acs-3 (Fatty Acid CoA Synthetase family), Caenorhabditis elegans

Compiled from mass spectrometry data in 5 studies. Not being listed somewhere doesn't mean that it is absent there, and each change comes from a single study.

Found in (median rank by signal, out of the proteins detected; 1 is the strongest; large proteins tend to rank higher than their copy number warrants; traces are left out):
whole organism: #3600 of 5300 (1 study)

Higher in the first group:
ufd-3 mutant vs wild type, in whole Caenorhabditis elegans worms: 3.4-fold (n=3)

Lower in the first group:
UV-B (60 mJ/cm2, 6 h) vs mock treatment, in whole L1 larvae of Caenorhabditis elegans (wild type N2): 1.9-fold (n=5)
L3 larvae (exiting dauer) vs dauer larvae, in whole daf-2(e1370) mutant Caenorhabditis elegans larvae: quantified only in dauer (n=3)
cisplatin (300 ug/ml, 6 h) vs untreated, in 1-day-old adult Caenorhabditis elegans wild-type worms: 1.6-fold (n=4)